Cer 18:1;O2/34:1;O

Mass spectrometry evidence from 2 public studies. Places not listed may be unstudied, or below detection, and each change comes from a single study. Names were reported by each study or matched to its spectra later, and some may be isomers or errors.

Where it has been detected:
ear skin (Mus musculus)	2 studies
feces (Mus musculus)	1 study

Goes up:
ear skin of mice at 8 weeks of age | Spade vs wild type at 8 weeks | 1.7x (n=4)
ear skin of mice at 10 weeks of age | Spade vs wild type at 10 weeks | 2.7x (n=3)